Title: Serpinf2, Serpin family F member 2, Rattus norvegicus

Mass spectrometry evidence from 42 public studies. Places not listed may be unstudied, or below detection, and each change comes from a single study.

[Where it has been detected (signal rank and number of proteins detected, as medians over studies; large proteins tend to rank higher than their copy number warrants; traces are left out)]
* blood serum [#55 of 660 (2 studies, 50 to 60)]
* blood plasma [#68 of 230 (3 studies, 46 to 76)]
* bronchoalveolar lavage fluid [#120 of 470 (1 study)]
* intestinal fluid [#180 of 480 (1 study)]
* left atrium [#840 of 5600 (1 study)]
* right atrium [#860 of 5700 (1 study)]
* skin [#330 of 780 (1 study)]
* cerebrospinal fluid [#350 of 730 (2 studies, 140 to 570)]
* heart left ventricle [#880 of 3400 (3 studies, 840 to 1900)]
* right ventricle [#1200 of 5300 (1 study)]
* left ventricle [#1200 of 5400 (1 study)]
* lung [#1500 of 7600 (2 studies, 1100 to 1900)]
* heart [#1300 of 4500 (6 studies, 760 to 1600)]
* cochlea [#910 of 2000 (1 study)]
* urine [#930 of 1900 (1 study)]
* ovary [#1100 of 2400 (1 study)]
* submandibular gland [#1600 of 4700 (1 study)]
* kidney [#2200 of 7300 (3 studies, 920 to 2300)]
* heart primordium [#2600 of 7200 (1 study)]
* neurointermediate lobe of pituitary [#2600 of 7400 (2 studies, 2200 to 3000)]
* glomerulus [#2500 of 6200 (1 study)]
* liver [#2100 of 3700 (7 studies, 1400 to 2200)]
* skeletal muscle [#2200 of 3400 (1 study)]
* kidney tubules [#2900 of 5900 (1 study)]
* trigeminal ganglion [#2800 of 4800 (1 study)]
* prostate [#2500 of 3900 (1 study)]
* primitive heart tube [#3500 of 7100 (1 study)]
* thymus [#2600 of 3800 (1 study)]
* brain [#2700 of 3900 (1 study)]
* testis [#3400 of 5600 (1 study)]

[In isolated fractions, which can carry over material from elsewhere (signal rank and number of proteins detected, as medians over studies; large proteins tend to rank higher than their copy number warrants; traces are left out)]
* liver, microsomes [#1200 of 5400 (1 study)]

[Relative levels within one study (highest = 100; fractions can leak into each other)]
* lung 100, kidney 39, skeletal muscle 34, testis 21

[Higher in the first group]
* 4 h after 13.5 min ischemia-reperfusion vs early time point, without preconditioning, in left ventricular myocardium of adult male Sprague-Dawley rats: 2.5x (n=8)
* 3 h after oleic acid vs before treatment, in lung tissue of rats: 3.8x (n=3)
* 6 h after oleic acid vs before treatment, in lung tissue of rats: 3.1x (n=3)
* 24 h after oleic acid vs before treatment, in lung tissue of rats: 2.7x (n=3)
* cryoapplication spinal cord injury site vs intact (15 h), in spinal cord of adult Sprague-Dawley rats: 7.4x (n=2)

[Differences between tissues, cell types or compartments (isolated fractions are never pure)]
* defect callus with scaffold vs contralateral bone, non-diabetic rats, 21 days, in femoral bone tissue of rats: 1.5x higher (n=4)
* defect callus with scaffold vs contralateral bone, diabetic rats, 21 days, in femoral bone tissue of rats: 1.5x higher (n=4)
* lung vs kidney, in Rattus norvegicus: 2.4x higher (n=4)
* testis vs kidney, in Rattus norvegicus: 1.8x lower (n=4)